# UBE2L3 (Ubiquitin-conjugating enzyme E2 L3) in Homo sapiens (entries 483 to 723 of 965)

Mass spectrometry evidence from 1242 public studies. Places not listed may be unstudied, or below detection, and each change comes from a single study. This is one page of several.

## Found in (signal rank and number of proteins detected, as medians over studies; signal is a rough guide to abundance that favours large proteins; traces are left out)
DKFZ-BT66 cells  #1200 of 5700 (1 study)
parietal cortex  #930 of 3700 (1 study)
gingiva  #580 of 1400 (1 study)
outer foreskin  #380 of 600 (1 study)
CA1 region of hippocampus  #1100 of 5300 (1 study)
MelJuSo cells  #1100 of 5000 (2 studies, 890 to 1300)
coronary artery  #460 of 880 (1 study)
iPSC-derived neurons  #1200 of 5700 (4 studies, 380 to 1500)
acute myeloid leukemia cells  #1000 of 4300 (1 study)
peripheral blood AML blasts  #1200 of 5500 (1 study)
premotor cortex  #950 of 3700 (1 study)
DKFZ-BT40 cells  #1200 of 5600 (1 study)
MCF7 and T47D cells  #1300 of 7400 (1 study)
skin  #920 of 3400 (10 studies, middle half 620 to 990)
right atrium  #1100 of 5200 (2 studies, 870 to 1400)
gingival crevicular fluid (Homo sapiens with microbial community)  #780 of 2500 (1 study)
BT12 cells  #760 of 2400 (1 study)
drain fluid  #600 of 1500 (1 study)
colon mucosa  #900 of 3300 (3 studies, 770 to 1900)
hippocampus  #1000 of 4200 (3 studies, 860 to 1000)
neural stem cells  #1500 of 8400 (2 studies, 1300 to 1600)
CHLA-266 cells  #830 of 2700 (1 study)
exocrine pancreas parenchyma  #790 of 2500 (1 study)
KMS-34 cells  #1100 of 4700 (1 study)
Caki-1 cells  #750 of 2200 (3 studies, 470 to 880)
EGI-1 cells  #1200 of 5800 (1 study)
HFFF2 cells (Homo sapiens with Human betaherpesvirus 5)  #1300 of 6800 (1 study)
THP-1 macrophages (Homo sapiens with Vaccinia virus)  #1400 of 7200 (1 study)
OKF6/TERT1 cells  #1000 of 4100 (1 study)
primary hepatocytes  #1200 of 5400 (2 studies)
follicular fluid  #510 of 980 (1 study)
PSN1 cells  #1500 of 8900 (1 study)
motor cortex  #900 of 3000 (1 study)
Huh7 cells (Homo sapiens with SARS coronavirus)  #1300 of 6500 (1 study)
HPB-ALL cells  #940 of 3200 (1 study)
neural stem cell spheroids  #850 of 2600 (1 study)
PL45 cells  #820 of 2500 (1 study)
esophagus  #1300 of 5800 (3 studies, 690 to 1500)
cerebellar cortex  #640 of 1500 (1 study)
diffuse intrinsic pontine glioma cells  #840 of 2600 (1 study)
KYSE-270 cells  #1500 of 8300 (1 study)
maternal-fetal contact region  #580 of 1200 (1 study)
NALM-6 cells  #1500 of 8100 (1 study)
bone marrow stromal stem cells  #1000 of 3700 (1 study)
embryonic stem cells  #1500 of 8400 (2 studies, 410 to 2600)
HFE145 cells  #820 of 2400 (1 study)
cortical neurons  #780 of 2200 (1 study)
saliva  #480 of 820 (1 study)
liver  #1200 of 4800 (16 studies, middle half 1000 to 1400)
HepaRG cells  #790 of 2200 (3 studies, 750 to 810)
seminal vesicle  #720 of 1800 (1 study)
PC-3 and PC-3M cells  #860 of 2600 (1 study)
nasal mucosa  #830 of 2400 (2 studies, 550 to 1100)
RD cells (Homo sapiens with Enterovirus A71)  #860 of 2600 (1 study)
ECRF24 cells  #980 of 3300 (1 study)
sonicate fluid  #890 of 2700 (1 study)
prostate cancer cells  #1600 of 8400 (2 studies, 580 to 2500)
KBM-7 cells  #1500 of 7500 (1 study)
lymph node  #770 of 2000 (1 study)
pancreatic islets  #1300 of 5800 (2 studies)
trophectoderm stem cells  #940 of 3000 (1 study)
medulloblastoma  #1500 of 7700 (2 studies, 600 to 2400)
thyroid  #780 of 2000 (2 studies, 690 to 880)
glioblastoma tumor  #970 of 3100 (1 study)
intermediate monocytes  #1100 of 4100 (1 study)
OVSAHO cells  #1200 of 5000 (1 study)
NCI-H292 cells  #790 of 2000 (1 study)
ovarian clear cell carcinoma cells  #1400 of 6100 (1 study)
iPSC-derived podocytes  #1000 of 3400 (1 study)
mitral valve  #970 of 3000 (1 study)
induced neurons  #1400 of 5900 (5 studies, 600 to 2200)
hepatocytes  #1200 of 4500 (5 studies, 750 to 2300)
UM-UC-3 cells  #1100 of 4100 (2 studies, 770 to 1500)
Calu-3 cells  #1500 of 7400 (2 studies, 450 to 2600)
lymphoblastoid cells  #1100 of 3600 (2 studies, 570 to 1600)
thoracic aorta  #1500 of 6800 (1 study)
kidney  #980 of 3000 (5 studies, 690 to 1700)
urothelial tumor cells  #1100 of 3700 (1 study)
saliva (microbial community with Homo sapiens)  #600 of 1100 (1 study)
cardiac microtissue  #1000 of 3300 (1 study)
HFFF2 cells  #1500 of 6700 (1 study)
SF188 cells  #960 of 2800 (1 study)
metastatic pancreatic ductal adenocarcinoma tumor  #1500 of 7000 (1 study)
MDA-MB-231-LM2 cells  #1400 of 5600 (1 study)
embryo  #630 of 1200 (1 study)
MRC-5 cells  #1400 of 5900 (1 study)
osteoblasts  #1500 of 7100 (1 study)
nasal secretions  #680 of 1400 (1 study)
placenta  #820 of 2000 (2 studies, 620 to 1000)
naive pluripotent stem cells  #1200 of 4300 (1 study)
gingival fibroblasts (Homo sapiens with Human alphaherpesvirus 1)  #1300 of 5200 (1 study)
Huh7 cells (Homo sapiens with Dengue virus)  #800 of 1800 (1 study)
HFFF-TERT fibroblasts  #1600 of 6900 (2 studies, 870 to 2200)
ileum  #1100 of 3500 (1 study)
HFFF-TERT fibroblasts (Homo sapiens with Vaccinia virus)  #1600 of 6900 (2 studies, 880 to 2200)
pancreatic stroma  #840 of 2000 (1 study)
WI-38 cells  #950 of 2500 (1 study)
bone marrow mesenchymal stem cells  #1200 of 4000 (3 studies, 200 to 1700)
cancer-associated fibroblasts  #1600 of 6700 (2 studies, 540 to 2600)
urothelial tumoroids  #1200 of 3800 (1 study)
RPMI-8226 cells  #1500 of 6200 (2 studies, 940 to 2100)
pelvis bone marrow  #1400 of 5500 (1 study)
heart  #1100 of 3500 (4 studies, 750 to 1700)
HCT-15 cells  #1500 of 5900 (2 studies, 230 to 2700)
SW1463 cells  #1800 of 8600 (1 study)
MRC-5 cells (Homo sapiens with Simian adenovirus Y25 with Severe acute respiratory syndrome coronavirus 2)  #1500 of 5900 (1 study)
ascending colon  #920 of 2300 (1 study)
BT-549 cells  #1500 of 5900 (4 studies, 700 to 3200)
rectal cancer  #1200 of 4000 (1 study)
ARPE-19 cells  #1600 of 6600 (2 studies, 630 to 2500)
BT-20 cells  #1500 of 6000 (2 studies, 660 to 2400)
synovial membrane  #1600 of 7000 (1 study)
kidney cortex  #1500 of 6200 (1 study)
NCI-H660 cells  #1900 of 9500 (1 study)
neuroepithelial stem cells  #1100 of 3200 (1 study)
bone marrow mesenchymal stromal cells  #1400 of 4800 (2 studies, 430 to 2300)
meninges  #1100 of 3100 (1 study)
bile  #890 of 2000 (2 studies, 620 to 1200)
bladder cancer cell lines  #1400 of 4900 (1 study)
hepatocyte spheroids  #1100 of 3200 (1 study)
pericytes (Homo sapiens with Human immunodeficiency virus 1 with Severe acute respiratory syndrome coronavirus 2)  #1600 of 6500 (1 study)
mammary gland  #620 of 950 (1 study)
AGS cells  #1500 of 5300 (3 studies, 350 to 1700)
NBL-S cells  #1300 of 3900 (1 study)
293T cells (Homo sapiens with Severe acute respiratory syndrome coronavirus 2)  #1800 of 7600 (1 study)
placenta barrier model  #1700 of 7000 (1 study)
HK-2 cells  #1400 of 4600 (2 studies, 360 to 2400)
osteosarcoma cells  #1700 of 7100 (1 study)
endometrial organoids  #660 of 1100 (1 study)
pericytes (Homo sapiens with Severe acute respiratory syndrome coronavirus 2)  #1600 of 6500 (1 study)
intrahepatic cholangiocarcinoma cell lines  #1000 of 2700 (1 study)
epithelium overlying fibroblastic foci  #1000 of 2500 (1 study)
cervical squamous cell carcinoma cells  #1600 of 6300 (1 study)
293T cells  #1800 of 7600 (1 study)
LNCaP-abl cells  #890 of 1900 (1 study)
cortical organoids  #1400 of 4900 (4 studies, 660 to 2000)
brainstem  #1300 of 4000 (1 study)
pancreas  #1400 of 4500 (5 studies, 1100 to 1700)
myospheres  #1000 of 2500 (1 study)
NLF cells  #1200 of 3600 (1 study)
Caco-2 cells (Homo sapiens with Severe acute respiratory syndrome coronavirus 2)  #1500 of 5200 (3 studies, 550 to 1500)
HSMM-C3 cells  #1300 of 4100 (1 study)
iPSC-derived cortical neurons  #1500 of 5500 (2 studies, 860 to 2200)
limbal epithelial stem cells  #1300 of 4100 (1 study)
urothelial cells (Homo sapiens with BK polyomavirus)  #1800 of 7500 (1 study)
MOLT-4 cells  #1500 of 5000 (1 study)
bronchial epithelial cells  #1300 of 3700 (1 study)
skin-derived mast cells  #1400 of 4100 (1 study)
cancer cell lines  #1800 of 6900 (2 studies, 1000 to 2500)
olfactory bulb  #1200 of 3300 (1 study)
B cells  #1400 of 4400 (2 studies, 600 to 2200)
SU.86.86 cells  #1900 of 7900 (1 study)
Patu-T cells  #1100 of 2800 (1 study)
colon organoids  #1500 of 4800 (2 studies, 1400 to 1600)
olfactory mucosa  #1200 of 3300 (1 study)
urothelial cells  #1900 of 7500 (1 study)
heart left ventricle  #1200 of 3100 (5 studies, 990 to 1700)
C-33 A cells  #810 of 1400 (1 study)
astrocytes (Homo sapiens with Severe acute respiratory syndrome coronavirus 2)  #1600 of 5600 (1 study)
ReN-derived astrocytes  #1100 of 2300 (1 study)
differentiated neurons  #1300 of 3200 (1 study)
pleura  #1600 of 5500 (1 study)
KM12L4a cells  #1700 of 5600 (1 study)
upper respiratory tract swabs (Homo sapiens with Severe acute respiratory syndrome coronavirus 2)  #770 of 1200 (1 study)
urinary bladder  #880 of 1600 (1 study)
anus  #1100 of 2600 (1 study)
kidney tubules  #1600 of 5000 (1 study)
1321N1 cells  #2400 of 11000 (1 study)
pancreatic tumor  #1100 of 2600 (3 studies, 700 to 2500)
left ventricle myocardium  #1200 of 2700 (1 study)
ovarian carcinoma  #1500 of 4400 (1 study)
fibroblasts  #1900 of 6800 (5 studies, 1300 to 2400)
C3A cells  #1400 of 3400 (1 study)
iris  #1200 of 2800 (1 study)
NUGC-4 cells  #1100 of 2300 (1 study)
carotid atherosclerotic plaque  #1600 of 4400 (1 study)
giant cell tumor of bone cells  #2000 of 7000 (1 study)
HFFF-TERT fibroblasts (Homo sapiens with Human betaherpesvirus 5)  #2000 of 7000 (2 studies)
SCC-25 cells  #1400 of 3300 (1 study)
PEO1 cells  #1900 of 6300 (1 study)
MEL202 R625G-DEG cells  #2100 of 7900 (1 study)
temporal artery  #1500 of 4200 (1 study)
occipital artery  #1600 of 4200 (1 study)
VL-17A cells  #1900 of 6100 (1 study)
skull bone marrow  #1600 of 4300 (1 study)
MO3.13 cells  #1200 of 2400 (2 studies, 770 to 1600)
HaCaT cells (Homo sapiens with Human alphaherpesvirus 1)  #1800 of 5800 (1 study)
left atrial appendage  #1100 of 2200 (1 study)
A549 cells (Homo sapiens with Human adenovirus C serotype 5)  #1800 of 5600 (1 study)
oocytes  #1100 of 1900 (1 study)
stem cell-derived cardiomyocyte aggregates  #1600 of 4000 (1 study)
MKN45 cells  #1200 of 2400 (1 study)
bone marrow stromal cells  #1300 of 2800 (2 studies, 380 to 2300)
CuFi-5 cells  #1500 of 3700 (1 study)
U1 cells (Homo sapiens with Human immunodeficiency virus 1)  #2000 of 6400 (1 study)
renal proximal tubular epithelial cells (Homo sapiens with BK polyomavirus)  #2200 of 7500 (1 study)
renal proximal tubular epithelial cells  #2200 of 7500 (1 study)
pancreatic tumor epithelium  #1400 of 3200 (1 study)
astrocytes (Homo sapiens with Human immunodeficiency virus 1 with Severe acute respiratory syndrome coronavirus 2)  #1900 of 5600 (1 study)
hepatic stellate cells  #2000 of 6400 (1 study)
ABC-1 cells  #1500 of 3300 (1 study)
breast tumor  #1700 of 4400 (6 studies, 820 to 2500)
CD4+CCR6+ T cells  #1800 of 5000 (1 study)
oral squamous cell carcinoma tissue  #1100 of 1700 (1 study)
hTERT RPE-1 cells  #2200 of 7100 (3 studies, 450 to 2500)
K029A cells  #2100 of 6600 (1 study)
proximal tubular epithelial cells  #2100 of 6400 (1 study)
vertebra bone marrow  #1900 of 5400 (1 study)
epidermal keratinocytes  #1400 of 2900 (3 studies, 410 to 1600)
SUIT-2.028 cells  #1100 of 1700 (1 study)
induced hepatocytes  #2100 of 5900 (1 study)
pancreatic neuroendocrine neoplasm  #2300 of 7000 (1 study)
Huh7 cells (Homo sapiens with Severe acute respiratory syndrome coronavirus 2)  #2400 of 7600 (1 study)
spleen  #1500 of 3200 (1 study)
astrocytes  #1700 of 4000 (3 studies, 710 to 1900)
pericytes  #2200 of 6500 (1 study)
medulloblastoma tumor  #2500 of 8300 (1 study)
patient-derived tumoroids  #2200 of 6600 (1 study)
colon goblet cells  #2300 of 6800 (1 study)
H292 cells  #1100 of 1700 (1 study)
cultured breast cell line  #2300 of 6900 (1 study)
pancreatic tumor stroma  #1200 of 1900 (1 study)
craniopharyngioma  #2100 of 5300 (1 study)
B-ALL cells  #1200 of 1800 (1 study)
melanoma tumor  #1500 of 2700 (1 study)
temporal cortex  #2000 of 4800 (2 studies, 1200 to 2800)
amniotic fluid cells  #1200 of 1800 (3 studies, 750 to 1300)
prostate  #1500 of 2500 (3 studies, 440 to 3300)
HFF cells infected with parasites (Toxoplasma gondii with Homo sapiens)  #1900 of 4000 (1 study)
retinal pigment epithelium  #2500 of 7100 (1 study)
ventricular zone  #1500 of 2600 (1 study)
brainstem organoids  #1700 of 3000 (1 study)
transplanted colon organoids  #2100 of 4700 (1 study)
iPSC-derived neural cells  #2800 of 8300 (1 study)
sperm  #1900 of 4000 (5 studies, 810 to 2400)
cardiac organoids  #1800 of 3400 (1 study)
trigeminal ganglion  #1500 of 2300 (1 study)
tumor  #2500 of 6200 (1 study)
RH36 cells  #2100 of 4300 (1 study)
dental plaque (microbial community with Homo sapiens)  #1600 of 2500 (1 study)
1BR3-hTERT cells  #2700 of 7400 (1 study)